Gallus gallus Progesterone receptor binding protein (rbf)

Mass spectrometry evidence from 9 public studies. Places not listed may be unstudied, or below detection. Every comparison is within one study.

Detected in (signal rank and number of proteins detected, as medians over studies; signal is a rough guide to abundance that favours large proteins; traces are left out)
- liver  #190 of 3300 (2 studies, 140 to 250)
- midbrain  #280 of 5800 (1 study)
- brain  #420 of 6300 (1 study)
- DT40 cells  #1000 of 6100 (1 study)
- skeletal muscle  #470 of 1000 (1 study)
- chondrogenic micromass culture  #1400 of 5900 (1 study)

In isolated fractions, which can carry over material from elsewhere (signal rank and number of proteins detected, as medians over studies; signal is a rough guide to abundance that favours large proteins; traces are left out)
- pectoralis major muscle, sarcoplasmic reticulum  #250 of 1700 (1 study)

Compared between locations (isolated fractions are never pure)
- migrasomes (trypsin) vs cell body, in Gallus gallus embryo cells: 2-fold higher (n=2)

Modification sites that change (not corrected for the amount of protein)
- S65 phosphorylation (Q9YH14): diapause (cold storage at 16 °C for about a week) vs fresh, in chicken embryos (blastoderm): 1.7-fold higher (n=3)
- S65 phosphorylation (Q9YH14): 4 h incubation at 37.8 °C vs diapause, in chicken embryos (blastoderm): 2.1-fold lower (n=3)